# Polar metabolites in postmortem cortex of males with Fragile X syndrome versus typically developing males (HILIC positive mode)

Fragile X syndrome is caused by a CGG trinucleotide repeat expansion in FMR1 that silences the gene and removes its protein FMRP, an RNA-binding regulator of translation at synapses. Frozen postmortem cerebral cortex from males with the syndrome and age-matched typically developing males was extracted with 80% methanol. Polar metabolites were then measured by HILIC LC-MS in positive ion mode.

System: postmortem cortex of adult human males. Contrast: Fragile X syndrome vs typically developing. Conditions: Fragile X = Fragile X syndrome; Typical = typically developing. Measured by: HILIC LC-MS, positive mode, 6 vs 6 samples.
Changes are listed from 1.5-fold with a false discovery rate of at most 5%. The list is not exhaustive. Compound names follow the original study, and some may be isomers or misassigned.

Of 41 compounds tested, 1 was higher and 15 lower in “Fragile X” than in “Typical”.

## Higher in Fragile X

| metabolite | fold |
| --- | --- |
| Glutathione disulfide | 2.1-fold |

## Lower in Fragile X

| molecule | fold |
| --- | --- |
| Leucine | 2.4-fold |
| Isoleucine | 2.3-fold |
| Cystine | 2.1-fold |
| Lysine | 2.1-fold |
| Phenylalanine | 2-fold |
| Guanine | 2-fold |
| Methionine | 2-fold |
| Homoserine | 2-fold |
| Threonine | 1.9-fold |
| Proline | 1.9-fold |
| Tryptophan | 1.9-fold |
| Carnitine | 1.8-fold |
| Serine | 1.8-fold |
| Asparagine | 1.7-fold |
| Glycine | 1.6-fold |

Most of the changes are lower levels of free amino acids in Fragile X cortex, including the essential amino acids leucine, isoleucine, phenylalanine, methionine, lysine, threonine and tryptophan, plus carnitine. Oxidized glutathione goes up, which points toward oxidative stress. Each group is made of different donors, and free amino acid levels in postmortem brain also depend on postmortem interval and agonal state, so donor differences may contribute.